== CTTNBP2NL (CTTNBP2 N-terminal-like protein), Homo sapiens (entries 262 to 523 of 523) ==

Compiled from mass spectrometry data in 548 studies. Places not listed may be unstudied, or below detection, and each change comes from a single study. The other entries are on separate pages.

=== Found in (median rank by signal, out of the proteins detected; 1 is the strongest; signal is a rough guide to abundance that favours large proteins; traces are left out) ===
• H1299 cells; rank 3800 of 7500 (2 studies, 3500 to 4100)
• SK-MEL-147 cells; rank 3900 of 8000 (1 study)
• MCF7 and T47D cells; rank 3800 of 7400 (1 study)
• EGI-1 cells; rank 3400 of 5800 (1 study)
• 143B cells; rank 3000 of 4500 (1 study)
• KM12SM cells; rank 3600 of 6700 (1 study)
• HLE-B3 cells; rank 3000 of 4600 (1 study)
• AGS cells; rank 3600 of 6500 (2 studies, 3500 to 3700)
• LNCaP AI cells; rank 3700 of 6700 (1 study)
• blastocyst; rank 3400 of 5800 (1 study)
• LNCaP cells; rank 4000 of 7800 (2 studies, 3800 to 4100)
• colorectal tumor; rank 4000 of 8000 (2 studies, 3300 to 4700)
• NCI-H660 cells; rank 4400 of 9500 (1 study)
• N/TERT keratinocytes; rank 3100 of 4700 (1 study)
• 22Rv1 cells; rank 3500 of 6200 (2 studies, 3100 to 3900)
• KM12C cells; rank 3700 of 6800 (1 study)
• LM3 cells; rank 3300 of 5300 (1 study)
• kidney tubules; rank 3200 of 5000 (1 study)
• A549 cells (Homo sapiens with Influenza B virus); rank 3300 of 5300 (1 study)
• MM1 cells; rank 3500 of 5900 (1 study)
• BLM cells; rank 4000 of 7700 (1 study)
• THP-1 cells; rank 3100 of 4800 (2 studies, 3000 to 3300)
• skin; rank 3300 of 5200 (1 study)
• A1847 cells; rank 3000 of 4400 (1 study)
• metastatic pancreatic ductal adenocarcinoma tumor; rank 3800 of 7000 (1 study)
• D283 Med cells; rank 4500 of 9600 (1 study)
• PANC-1 cells; rank 3900 of 7200 (4 studies, 3200 to 4700)
• OE33 cells; rank 3400 of 5500 (1 study)
• colorectal cancer organoids; rank 3600 of 6200 (1 study)
• Huh7 cells; rank 4400 of 9000 (4 studies, 3800 to 5400)
• cervical squamous cell carcinoma cells; rank 3700 of 6300 (1 study)
• SK-MEL-239 cells; rank 3200 of 4700 (1 study)
• transplanted colon organoids; rank 3200 of 4700 (1 study)
• UM-UC-3 cells; rank 3400 of 5200 (1 study)
• THP-1 cells (Homo sapiens with Semliki Forest virus); rank 3300 of 4900 (1 study)
• THP-1 macrophages; rank 3500 of 5500 (4 studies, 1600 to 3600)
• hippocampal graft (Homo sapiens with Mus musculus); rank 4100 of 7600 (1 study)
• K562 cells; rank 4300 of 8300 (2 studies, 3400 to 5200)
• MIA PaCa-2 cells; rank 3800 of 6500 (2 studies, 3700 to 3900)
• GP2d cells; rank 3700 of 6200 (1 study)
• SNU-423 cells; rank 3900 of 6600 (1 study)
• trophectoderm-like cells; rank 4400 of 8600 (1 study)
• SK-N-BE(2) cells; rank 3900 of 6600 (2 studies, 3500 to 4200)
• intestinal organoid monolayers (Homo sapiens with microbial community); rank 3800 of 6300 (1 study)
• iPSC-derived midbrain dopaminergic neurons; rank 4000 of 6800 (2 studies, 3600 to 4300)
• K029A cells; rank 3900 of 6600 (1 study)
• T47D cells; rank 3700 of 5800 (2 studies, 3300 to 4100)
• KM12L4a cells; rank 3600 of 5600 (1 study)
• thoracic aorta; rank 4000 of 6800 (1 study)
• trophoblast stem cells; rank 3500 of 5200 (2 studies, 3000 to 4000)
• BT-474 cells; rank 4200 of 7300 (2 studies, 3100 to 5200)
• KURAMOCHI cells; rank 3500 of 5100 (1 study)
• LS180 cells; rank 5100 of 11000 (1 study)
• colon cancer cells; rank 3900 of 6100 (1 study)
• VCaP cells; rank 4200 of 7100 (1 study)
• jejunal enterocytes; rank 3900 of 6200 (1 study)
• PNT1A cells; rank 3600 of 5300 (1 study)
• Flp-In T-REx 293 cells; rank 4600 of 8300 (1 study)
• prostate cancer cells; rank 4900 of 9600 (1 study)
• pancreatic cancer cells; rank 4200 of 7000 (2 studies, 3900 to 4600)
• T-REx-293 cells; rank 4800 of 8900 (1 study)
• KBM-7 cells; rank 4400 of 7500 (1 study)
• DKFZ-BT66 cells; rank 3900 of 5700 (1 study)
• ovarian tumor; rank 4600 of 8100 (2 studies, 3100 to 6100)
• HCCLM3 cells; rank 3900 of 5800 (1 study)
• MelJuSo cells; rank 4200 of 6700 (1 study)
• soleus muscle; rank 3900 of 5800 (1 study)
• iPSC-derived cardiomyocytes; rank 4200 of 6500 (3 studies, 3600 to 4500)
• MCF-7 cells; rank 4400 of 7300 (13 studies, middle half 3600 to 5000)
• Ewing sarcoma cells; rank 4400 of 7300 (1 study)
• SW620 cells; rank 4300 of 6800 (3 studies, 3300 to 5000)
• cultured adipocytes; rank 4000 of 6000 (1 study)
• MFM223 and MDA-MB-231 cells; rank 4400 of 6900 (1 study)
• iPSC-derived microglia; rank 4200 of 6500 (1 study)
• melanoma cells; rank 4600 of 7400 (1 study)
• microglia; rank 4500 of 7200 (1 study)
• NCI-H2030 cells; rank 4800 of 7900 (1 study)
• NB4 cells; rank 4100 of 6000 (1 study)
• OECM-1 cells; rank 4400 of 6700 (1 study)
• iPSC-derived midbrain progenitor cells; rank 4400 of 6700 (1 study)
• proximal tubular epithelial cells; rank 4300 of 6400 (1 study)
• HepG2 cells; rank 4900 of 8000 (6 studies, 2400 to 5800)
• iPSC-derived macrophages; rank 5200 of 9100 (1 study)
• kidney cortex; rank 4300 of 6200 (1 study)
• KYSE-270 cells; rank 5000 of 8300 (1 study)
• A2780 cells; rank 4800 of 7600 (2 studies, 4300 to 5300)
• placenta barrier model; rank 4700 of 7000 (1 study)
• SW480 cells; rank 5100 of 8200 (4 studies, 4500 to 5900)
• COR-L24 cells; rank 5200 of 8500 (1 study)
• lung adenocarcinoma cells; rank 4800 of 7100 (2 studies, 3600 to 6000)
• 293T cells; rank 4900 of 7600 (1 study)
• Hep3B2.1-7 cells; rank 4600 of 6600 (1 study)
• 293T cells (Homo sapiens with Severe acute respiratory syndrome coronavirus 2); rank 5000 of 7600 (1 study)
• pancreatic neuroendocrine neoplasm; rank 4900 of 7000 (1 study)
• NCI-H1975 cells; rank 5200 of 7900 (1 study)
• NALM-6 cells; rank 5300 of 8100 (1 study)
• mammary xenograft tumor (Homo sapiens with Mus musculus); rank 5400 of 8100 (1 study)
• HEK293 Flp-In cells; rank 5600 of 8400 (1 study)
• SEM cells; rank 5600 of 8100 (1 study)
• PSN1 cells; rank 5900 of 8900 (1 study)
• Merkel cell carcinoma xenograft tumor (Homo sapiens with Mus musculus); rank 7100 of 11000 (1 study)

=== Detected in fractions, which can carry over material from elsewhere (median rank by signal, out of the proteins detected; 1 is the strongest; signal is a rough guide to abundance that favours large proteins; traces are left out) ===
• fibroblasts, cytosol; rank 1300 of 6100 (1 study)
• fibroblasts, cytosol (Homo sapiens with Murine respirovirus); rank 1300 of 5900 (1 study)
• fibroblasts, nucleus (Homo sapiens with Murine respirovirus); rank 1500 of 6600 (1 study)
• fibroblasts, nucleus; rank 1700 of 6600 (1 study)

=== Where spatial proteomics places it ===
• cytosol; SGBS adipocytes, A549 cells
• nucleus (UniProt gives cell projection and lamellipodium); CFBE41o- cells

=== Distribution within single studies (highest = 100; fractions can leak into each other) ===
• autonomic ganglia cancer cell lines 100, soft tissue cancer cell lines 100, thyroid cancer cells 91, central nervous system cancer cell lines 91, down to haematopoietic and lymphoid cancer cell lines 24
• BT-20 cells 100, HCC38 cells 74, SUM149PT cells 60, MDA-MB-157 cells 55, down to T47D cells 31
• MM1 cells 100, HL-60 cells 46, ML-2 cells 45, NB4 cells 43, down to PL-21 cells 25
• RPMI-7951 cells 100, A375 cells 70, G-361 cells 62, SK-MEL-3 cells 56, down to SK-MEL-1 cells 43
• Kasumi-2 cells 100, RCH-ACV cells 100, RPMI-8402 cells 98, TMD5 cells 97, down to ALL-SIL cells 26
• U2OS cells 100, RPE1 cells 73, HEK293T cells 44, HCT116 cells 42
• PH5CH hepatocytes 100, HLF cells 91, HLE cells 91, SNU-182 cells 88, down to HuH-1 cells 20
• LPS141 cells 100, A431 cells 90, SK-MEL-2 cells 65, SK-MEL-147 cells 57, down to K562 cells 7
• HPAC cells 100, SW1990 cells 79, Panc 10.05 cells 64, AsPC-1 cells 60, down to MIA PaCa-2 cells 25
• RKO cells 100, U2OS cells 95, GAMG cells 45, MCF7 cells 24, down to Jurkat cells 3
• PH5CM-LTb1 cells 100, PH5CH-LTm cells 97, PH5CH cells 95, HLE cells 87, down to HuH-1 cells 19
• fractions of neural stem cells: cytosol 100, whole 92, nucleus 49
• fractions of HEK293T cells: whole 100, microsomes 66, REEP5-positive ER membrane vesicles 29
• fractions of HEK293T cells: SEC61b-positive ER membrane vesicles 100, microsomes 22, whole 18

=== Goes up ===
• human A375 melanoma cells; CR-1-31-B (10 nM, 36 h) vs DMSO: 1.8-fold (n=4)
• BRAF-inhibitor-resistant human A375R melanoma cells selected with PLX4032; CR-1-31-B (10 nM, 36 h) vs DMSO: 1.6-fold (n=4)
• human A549 cells; NS1 G184R vs NS1 G184 virus (F103/M106 background): 1.6-fold (n=6)
• human A549 cells; NS1 G184R vs NS1 G184 virus (dsRNA-binding mutant, F103/M106 background): 1.9-fold (n=6)
• primary human brain microvascular endothelial cells; paraquat (100 µM, 24 h) vs untreated: 1.7-fold (n=3)
• human Calu-3 cells; SARS-CoV-2 infection (24 h) vs mock: 1.4-fold (n=3)
• microdissected parenchymal regions of pancreas from pancreatic ductal adenocarcinoma patients; neoplastic parenchyma vs histologically healthy acinar parenchyma: 2.2-fold (n=9)
• human HCC827 lung adenocarcinoma cells; gefitinib-resistant HCC827/GR vs parental HCC827: 1.6-fold (n=3)
• proliferative early-passage human IMR90 lung fibroblasts; DMAG-17 (3 days) vs untreated: 1.7-fold (n=3)
• H9 human embryonic stem cells differentiating into induced neurons by NGN2 induction; day 6 vs day 0 of neuronal differentiation: 1.5-fold (n=2)
• H9 human embryonic stem cells differentiating into induced neurons by NGN2 induction; day 8 vs day 0 of neuronal differentiation: 1.7-fold (n=2)
• H9 human embryonic stem cells differentiating into induced neurons by NGN2 induction; day 10 vs day 0 of neuronal differentiation: 1.7-fold (n=2)
• H9 human embryonic stem cells differentiating into induced neurons by NGN2 induction; day 12 vs day 0 of neuronal differentiation: 1.7-fold (n=2)
• human iPSC-derived cells carrying doxycycline-inducible NGN2, cultured feeder-free; day 7 of neuronal induction vs undifferentiated iPSCs: 1.5-fold (n=3)
• decellularized extracellular matrix deposited by iPSC-derived cardiac fibroblasts; pro-fibrotic conditions (no bFGF, higher seeding density) vs control (bFGF): 2.7-fold (n=3)
• human Ff-I01 iPSCs differentiated into hepatocyte-like cells in 2D culture; day 4 of differentiation vs day 0 iPSCs: 1.5-fold (n=2)
• human jejunal enteroids derived from adult stem cells; basal-out suspension culture vs Matrigel culture, both in differentiation medium for 6 days: 2.2-fold (n=4)
• human K029A melanoma cells; chronic BRAF-inhibitor resistant vs parental, both DMSO-treated: 2.9-fold (n=3)
• human K562 chronic myeloid leukemia cells and their imatinib-resistant derivative ImR; imatinib-resistant ImR vs parental K562, both drug-free: 1.4-fold (n=4)
• human LUHMES cells differentiated towards neurons in culture; day 15 of differentiation vs day 0, wild type: 3.3-fold (n=3)
• human MCF10A cells; TGF-β1 (10 days) vs untreated: 1.5-fold (n=2)
• human MCF7 breast cancer cells; long-term estrogen-deprived (LTED) cells in their own estrogen-free medium vs parental cells in normal medium: 1.6-fold (n=3)
• 3D neural stem cell spheroids derived from human SBAD2 iPSCs by neural induction vs human SBAD2 induced pluripotent stem cells; day 21 neural stem cells vs day 0 iPSCs: 1.5-fold (n=5)
• human RC-K8 lymphoma cell clones; ZNF217 knockout vs wild type: 1.6-fold (n=4)
• human induced pluripotent stem cell-derived retinal pigment epithelium monolayers; 48 h after enzymatic dissociation vs undissociated monolayer: 1.4-fold (n=3)
• human SH-SY5Y neuroblastoma cells; differentiated vs undifferentiated, wild type: 2.2-fold (n=3)

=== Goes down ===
• human 22Rv1 prostate cancer cells vs human RWPE-1 benign prostate epithelial cells; 22Rv1 prostate cancer cells vs benign RWPE-1 cells, both in MEM: 1.6-fold (n=3)
• 10-week cortical organoids differentiated from human induced pluripotent stem cells vs human induced pluripotent stem cells (UCLiOO017-A-1 line); cortical organoids (BrainPhys medium) vs undifferentiated iPSCs: 2.1-fold (n=3)
• adipocytes differentiated in culture from stromal vascular fraction cells of human subcutaneous adipose tissue; rosiglitazone vs solvent control: 1.9-fold (n=7)
• human HCT116 colorectal cancer cells; BRG1 knockout after 8 months vs early time point: 1.3-fold (n=2)
• human HEK293 cells; FLAG-UPF3A overexpression vs wild type: quantified only in wild type (n=4)
• human HMC3 microglial cells; narciclasine (24 h) vs DMSO: 1.7-fold (n=3)
• human HT-1080 cells; PSTK knockout vs wild type, both treated with BSO: 1.7-fold (n=5)
• induced hepatocytes differentiated from human iPSCs in culture vs human induced pluripotent stem cells; induced hepatocytes vs iPSCs, both control: 1.6-fold (n=5)
• human Ff-I01 iPSCs differentiated into hepatocyte-like cells in 2D culture; day 13 of differentiation vs day 0 iPSCs: 1.8-fold (n=3)
• human Ff-I01 iPSCs differentiated into hepatocyte-like cells in 2D culture; day 17 of differentiation vs day 0 iPSCs: 3.1-fold (n=2)
• human Ff-I01 iPSCs differentiated into hepatocyte-like cells in 2D culture; day 21 of differentiation vs day 0 iPSCs: 2-fold (n=3)
• immortalized human KM155C25 skeletal muscle satellite cells; differentiation day 1 (24 h) vs proliferating myoblasts (day -1): 1.5-fold (n=3)
• immortalized human KM155C25 skeletal muscle satellite cells; differentiation day 2 (48 h) vs proliferating myoblasts (day -1): 1.6-fold (n=3)
• immortalized human KM155C25 skeletal muscle satellite cells; differentiation day 3 (72 h) vs proliferating myoblasts (day -1): 1.6-fold (n=3)
• immortalized human KM155C25 skeletal muscle satellite cells; differentiation day 4 (96 h) vs proliferating myoblasts (day -1): 1.7-fold (n=3)
• human LNCaP prostate cancer cells vs human RWPE-1 benign prostate epithelial cells; LNCaP prostate cancer cells vs benign RWPE-1 cells, both in MEM: 2.1-fold (n=3)
• human MCF7 breast cancer cells; tamoxifen-resistant (TAMR) cells with 4-hydroxytamoxifen vs parental cells in normal medium: 1.5-fold (n=3)
• human MDA-MB-231 breast cancer cells; actinomycin D (18 h) vs untreated: 1.6-fold (n=5)
• primary human myotubes differentiated in culture from skeletal muscle myoblasts in serum-free medium; IGF1 supplementation vs none, day 10 of differentiation: 1.6-fold (n=4)
• human PANC-1 pancreatic cancer cells; RMC-7977 (24 h) vs DMSO: 1.6-fold (n=3)
• human PANC-1 pancreatic cancer cells; RMC-7977 (168 h) vs DMSO: 1.7-fold (n=3)
• pancreatic cells differentiated in vitro from human embryonic stem cell line HUES8; day 59 duct-like organoids vs day 13 pancreatic progenitors: 1.3-fold (n=3)
• human PaTu-8902 pancreatic cancer cells; 500 nM brequinar (7 days) vs DMSO: 1.5-fold (n=3)
• human PaTu-8902 pancreatic cancer cells; 5 uM brequinar (7 days) vs DMSO: 1.4-fold (n=3)
• human RWPE-1 benign prostate epithelial cells; KSFM vs MEM culture medium in RWPE-1 cells: 1.9-fold (n=3)

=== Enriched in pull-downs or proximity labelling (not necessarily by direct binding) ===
• anti-IGF2BP3 or control IgG immunoprecipitates from human HCT116 cells; anti-IGF2BP3 pull-down vs control IgG, DMSO vehicle: 24-fold (n=3)
• anti-IGF2BP3 or control IgG immunoprecipitates from human HCT116 cells; anti-IGF2BP3 pull-down with RNase wash vs control IgG, DMSO vehicle: 29-fold (n=3)
• streptavidin pull-downs of biotinylated proteins from human HEK293 DPP9 knockout Flp-In T-REx cells; HA-miniTurboID-DPP9 S730A pull-down vs cells without bait, both with thapsigargin: quantified only in mTB-DPP9 S730A bait (n=2)
• Af1521 macrodomain pull-downs from human HEK293T cells expressing YFP-PARP14 vs empty control-bead pull-downs from human HEK293T cells expressing YFP-PARP14; Af1521 beads vs empty beads, with wild-type PARP14 expressed: quantified only in WT Af1521 (n=5, technical repeats)
• FLAG-GFP tandem affinity purifications from human MCF10A cells; FLAG-GFP PPP2R1A pull-down vs FLAG-GFP alone: quantified only in MCF10A PPP2R1A (n=3)
• FLAG-GFP tandem affinity purifications from human MDA-MB-231 cells; FLAG-GFP PPP2R1A pull-down vs FLAG-GFP alone: quantified only in MDA PPP2R1A (n=3)
• streptavidin pull-downs of biotinylated proteins from human MRC-5/hTERT lung fibroblasts expressing TurboID fusions; IFNAR2-TurboID vs Lyn11-GFP-TurboID, no IFN-α2: quantified only in IFNAR2 0 min (n=3)
• streptavidin pull-downs of biotinylated proteins from human MRC-5/hTERT lung fibroblasts expressing TurboID fusions; IFNAR2-TurboID vs Lyn11-GFP-TurboID, both with IFN-α2 for 60 min: quantified only in IFNAR2 60 min (n=3)

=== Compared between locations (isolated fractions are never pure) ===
• Homo sapiens; cancer-associated fibroblasts vs cancer cell lines: 2.8-fold higher (n=3)
• human HEK293T cells expressing cleavable epitope-tagged REEP5; microsomes vs cell lysate: 1.6-fold lower (n=3)
• Homo sapiens; HepG2 cells vs PH5CH hepatocytes: 4-fold lower (n=3)
• Homo sapiens; HUVECs vs iPSCs: 1.7-fold higher (n=3)
• Homo sapiens; hiPS cells vs HEK293 cells, both carrying inducible KRAB-dCas9: 3.5-fold higher (n=3)
• Homo sapiens iPSC-derived cortical neurons; neurites vs somata, wild-type ZNF804A: 2.1-fold higher (n=5)
• human neural stem cells; nucleus vs whole cell input: 1.8-fold lower (n=4)
• human neural stem cells; nucleus vs cytosol: 2-fold lower (n=4)

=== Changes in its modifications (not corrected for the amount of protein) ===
• S443 phosphorylation (Q9P2B4): human ML-1 cells; 10% serum (10 min) vs untreated: 41-fold higher (n=4)
• S481 phosphorylation (Q9P2B4): human 59M ovarian cancer cells; CT45 siRNA vs control siRNA, carboplatin: 1.9-fold lower (n=4)
• S481 phosphorylation (Q9P2B4): human HaCaT cells; 10% serum (10 min) vs untreated: 1.9-fold higher (n=4)
• S481 phosphorylation (Q9P2B4): human retinal pigment epithelial cells; USP7 inhibitor (4 h) vs untreated: 1.6-fold lower (n=2)
• S481 phosphorylation (Q9P2B4): human retinal pigment epithelial cells; okadaic acid vs untreated: 2.2-fold lower (n=3)
• S481 phosphorylation (Q9P2B4): human RPE-1 retinal pigment epithelial cells; kinase-dead DYRK1A(K188R)-SFB vs wild-type DYRK1A-SFB overexpression: 1.7-fold lower (n=4)
• S481 phosphorylation (Q9P2B4): differentiated human SGBS adipocytes at day 12; 2 µM rosiglitazone vs solvent control: 2.7-fold lower (n=4)
• S481 phosphorylation (Q9P2B4): differentiated human SGBS adipocytes at day 12 vs human SGBS preadipocytes; differentiated adipocytes (solvent) vs preadipocytes: 1.8-fold lower (n=4)
• S484 phosphorylation (Q9P2B4): human HaCaT cells; 10% serum (10 min) vs untreated: 3.6-fold lower (n=4)
• S484 phosphorylation (Q9P2B4): differentiated human SGBS adipocytes at day 12; 2 µM rosiglitazone vs solvent control: 2-fold lower (n=4)
• S484 phosphorylation (Q9P2B4): differentiated human SGBS adipocytes at day 12 vs human SGBS preadipocytes; differentiated adipocytes (solvent) vs preadipocytes: 1.7-fold lower (n=4)
• S488 phosphorylation (Q9P2B4): human 5637 bladder cancer cells; hypoxia and glucose deprivation vs normoxia and glucose-replete: 2.8-fold lower (n=3)
• S488 phosphorylation (Q9P2B4): human OVCAR5 ovarian cancer cells; cisplatin for 24 h vs untreated, V5-CT45 cells: 2.3-fold lower (n=4)
• S488 phosphorylation (Q9P2B4): human retinal pigment epithelial cells; okadaic acid vs untreated: 1.8-fold lower (n=3)
• S488 phosphorylation (Q9P2B4): human RPE1 epithelial cells; DYRK1B-SFB overexpression (doxycycline, 36 h) vs DYRK1B control line: 3.2-fold higher (n=2)
• S488 phosphorylation (Q9P2B4): human RPE-1 retinal pigment epithelial cells; DYRK1A(WT)-SFB overexpression vs parental: 2-fold higher (n=4)
• S488 phosphorylation (Q9P2B4): human RPE-1 retinal pigment epithelial cells; kinase-dead DYRK1A(K188R)-SFB vs wild-type DYRK1A-SFB overexpression: 1.9-fold lower (n=4)
• S488 phosphorylation (Q9P2B4): differentiated human SGBS adipocytes at day 12; 2 µM rosiglitazone vs solvent control: 1.6-fold lower (n=4)
• S488 phosphorylation (Q9P2B4): differentiated human SGBS adipocytes at day 12 vs human SGBS preadipocytes; differentiated adipocytes (solvent) vs preadipocytes: 2.1-fold lower (n=4)
• S488 phosphorylation (Q9P2B4): human SH-SY5Y neuroblastoma cells, serum-starved for 4 h; insulin (10 nM, 15 min) vs unstimulated: 1.9-fold higher (n=5)
• S488 phosphorylation (Q9P2B4): human SH-SY5Y neuroblastoma cells, serum-starved for 4 h; IGF-1 (10 nM, 15 min) vs unstimulated: 1.6-fold higher (n=6)
• S488 phosphorylation (Q9P2B4): human SH-SY5Y neuroblastoma cells, serum-starved for 4 h; 1Ins analog (10 nM, 15 min) vs unstimulated: 1.6-fold higher (n=6)
• S488 phosphorylation (Q9P2B4): human T24 bladder cancer cells; hypoxia and glucose deprivation vs normoxia and glucose-replete: 2.5-fold lower (n=3)
• S488 phosphorylation (Q9P2B4): human U251 glioblastoma cells carrying doxycycline-inducible shRNA; DYRK1A knockdown (doxycycline 72 h) vs same cells without doxycycline: 2.8-fold lower (n=4)
• S523 phosphorylation (Q9P2B4): human cardiac myocytes (HCM) in culture; 10% serum (10 min) vs untreated: 1.7-fold higher (n=4)
• S523 phosphorylation (Q9P2B4): human HMEC-1 microvascular endothelial cells; calcium ionophore-derived EVs (30 min) vs PBS: 1.7-fold lower (n=3)
• S549 phosphorylation (Q9P2B4): human NCI-H358 lung cancer cells; MRTX1257 (72 h) vs DMSO: 1.6-fold higher (n=4)
• S549 phosphorylation (Q9P2B4): human PANC-1 pancreatic carcinoma cells; vvDD-IL2 vaccinia virus infection vs mock: 1.4-fold lower (n=4)
• S549 phosphorylation (Q9P2B4): human retinal pigment epithelial cells; USP7 inhibitor (4 h) vs untreated: 1.7-fold higher (n=2)
• S549 phosphorylation (Q9P2B4): human retinal pigment epithelial cells; okadaic acid vs untreated: 1.3-fold higher (n=3)
• S549 phosphorylation (Q9P2B4): human RPE1 epithelial cells; DYRK1B-SFB overexpression (doxycycline, 36 h) vs DYRK1B control line: 2.9-fold higher (n=2)
• S557 phosphorylation (Q9P2B4): human DLD-1 cells; 10% serum (10 min) vs untreated: 2-fold higher (n=4)
• S557 phosphorylation (Q9P2B4): human RPE-1 retinal pigment epithelial cells; DYRK1A(WT)-SFB overexpression vs parental: 2.2-fold higher (n=4)
• S557 phosphorylation (Q9P2B4): human RPE-1 retinal pigment epithelial cells; kinase-dead DYRK1A(K188R)-SFB vs wild-type DYRK1A-SFB overexpression: 2-fold lower (n=4)
• S557 phosphorylation (Q9P2B4): human WM239a melanoma cells stably expressing BRAF V600E; trametinib (1 µM, 2 h) vs DMSO: 2.7-fold lower (n=4)
• S560 phosphorylation (Q9P2B4): human 5637 bladder cancer cells; hypoxia and glucose deprivation vs normoxia and glucose-replete: 2-fold lower (n=3)
• S560 phosphorylation (Q9P2B4): human BT-474 cells; 10% serum (10 min) vs untreated: 2.4-fold higher (n=4)
• S560 phosphorylation (Q9P2B4): human cardiac myocytes (HCM) in culture; 10% serum (10 min) vs untreated: 2.3-fold higher (n=4)
• S560 phosphorylation (Q9P2B4): human HaCaT cells; 10% serum (10 min) vs untreated: 3.4-fold higher (n=4)
• S560 phosphorylation (Q9P2B4): human ML-1 cells; 10% serum (10 min) vs untreated: 2.1-fold higher (n=4)
• S560 phosphorylation (Q9P2B4): human PANC-1 pancreatic carcinoma cells; vvDD-IL2 vaccinia virus infection vs mock: 1.5-fold higher (n=4)
• S560 phosphorylation (Q9P2B4): human WM239a melanoma cells stably expressing BRAF V600E; trametinib (1 µM, 2 h) vs DMSO: 3.4-fold lower (n=4)
• S560 and/or S563 phosphorylation (Q9P2B4): human U251 glioblastoma cells; 10 µM ALGERNON (72 h) vs untreated: 1.9-fold higher (n=4)
• S563 phosphorylation (Q9P2B4): human BT-474 cells; 10% serum (10 min) vs untreated: 2.9-fold higher (n=4)
• S563 phosphorylation (Q9P2B4): human cardiac myocytes (HCM) in culture; 10% serum (10 min) vs untreated: 3.5-fold higher (n=4)
• S563 phosphorylation (Q9P2B4): human DLD-1 cells; 10% serum (10 min) vs untreated: 4.2-fold higher (n=4)
• S563 phosphorylation (Q9P2B4): human HaCaT cells; 10% serum (10 min) vs untreated: 3.9-fold higher (n=4)
• S563 phosphorylation (Q9P2B4): human HepG2 cells; 10% serum (10 min) vs untreated: 2.3-fold higher (n=4)
• S563 phosphorylation (Q9P2B4): human foreskin fibroblast HFF-1 cells; monkeypox virus infection (12 h) vs mock: 1.8-fold higher (n=5)
• S563 phosphorylation (Q9P2B4): human foreskin fibroblast HFF-1 cells; monkeypox virus infection (24 h) vs mock: 1.9-fold higher (n=5)
• S563 phosphorylation (Q9P2B4): human ML-1 cells; 10% serum (10 min) vs untreated: 2.9-fold higher (n=4)
• S563 phosphorylation (Q9P2B4): human RPE-1 retinal pigment epithelial cells; DYRK1A(WT)-SFB overexpression vs parental: 1.4-fold higher (n=4)
• S563 phosphorylation (Q9P2B4): human T24 bladder cancer cells; hypoxia and glucose deprivation vs normoxia and glucose-replete: 5.7-fold lower (n=3)
• S563 phosphorylation (Q9P2B4): human WM239a melanoma cells stably expressing BRAF V600E; trametinib (1 µM, 2 h) vs DMSO: 8-fold lower (n=4)
• S563 phosphorylation (Q9P2B4): human WM239a melanoma cells stably transfected with empty vector; 100 nM trametinib (2 h) vs DMSO: 4.7-fold lower (n=4)
• S563 and/or S568 phosphorylation (Q9P2B4): human A549-ACE2 cells; SARS-CoV-2 infection (24 h) vs mock: 3.2-fold higher (n=3)
• S568 phosphorylation (Q9P2B4): human cardiac myocytes (HCM) in culture; 10% serum (10 min) vs untreated: 2.4-fold lower (n=4)
• S568 phosphorylation (Q9P2B4): human DLD-1 cells; 10% serum (10 min) vs untreated: 1.5-fold lower (n=4)
• S568 phosphorylation (Q9P2B4): human NCI-H358 lung cancer cells; MRTX1257 (24 h) vs DMSO: 1.3-fold higher (n=4)
• S568 phosphorylation (Q9P2B4): human HaCaT cells; 10% serum (10 min) vs untreated: 1.8-fold lower (n=4)
• S568 phosphorylation (Q9P2B4): human HCT116 cells; Salmonella infection (30 min) vs uninfected: 4.1-fold lower (n=3)
• S568 phosphorylation (Q9P2B4): human HCT116 cells; Salmonella infection for 2 h vs 30 min: 2.6-fold higher (n=3)
• S568 phosphorylation (Q9P2B4): human foreskin fibroblast HFF-1 cells; monkeypox virus infection (12 h) vs mock: 1.8-fold higher (n=5)
• S568 phosphorylation (Q9P2B4): human foreskin fibroblast HFF-1 cells; monkeypox virus infection (24 h) vs mock: 2.3-fold higher (n=5)
• S568 phosphorylation (Q9P2B4): human HMEC-1 microvascular endothelial cells; calcium ionophore-derived EVs (30 min) vs PBS: 2.3-fold lower (n=3)
• S568 phosphorylation (Q9P2B4): human OVCAR-8 ovarian cancer cells; brigatinib (2.5 µM, 24 h) vs untreated: 1.7-fold higher (n=3)
• S568 phosphorylation (Q9P2B4): differentiated human SGBS adipocytes at day 12 vs human SGBS preadipocytes; differentiated adipocytes (solvent) vs preadipocytes: 11-fold lower (n=4)
• S568 phosphorylation (Q9P2B4): CMAS knockout THP-1 macrophages stimulated with LPS; lipid-tethered Siglec-9 glycopolypeptide vs vehicle, both with LPS for 5 min: 2-fold lower (n=3)
• T490 phosphorylation (Q9P2B4): human retinal pigment epithelial cells; okadaic acid vs untreated: 1.9-fold lower (n=3)
• T490 phosphorylation (Q9P2B4): human RPE-1 retinal pigment epithelial cells; DYRK1A(WT)-SFB overexpression vs parental: 1.7-fold higher (n=4)
• T490 phosphorylation (Q9P2B4): human RPE-1 retinal pigment epithelial cells; kinase-dead DYRK1A(K188R)-SFB vs wild-type DYRK1A-SFB overexpression: 1.8-fold lower (n=4)
• Y447 phosphorylation (Q9P2B4): human ML-1 cells; 10% serum (10 min) vs untreated: 16-fold lower (n=4)
• Y447 phosphotyrosine (Q9P2B4): human TMD8 lymphoma cells expressing BTK; pirtobrutinib vs DMSO in wild-type BTK cells: 1.6-fold lower (n=2)
• Y447 phosphotyrosine (Q9P2B4): human TMD8 lymphoma cells expressing BTK; pirtobrutinib vs DMSO in BTK L528W cells: 2.6-fold lower (n=3)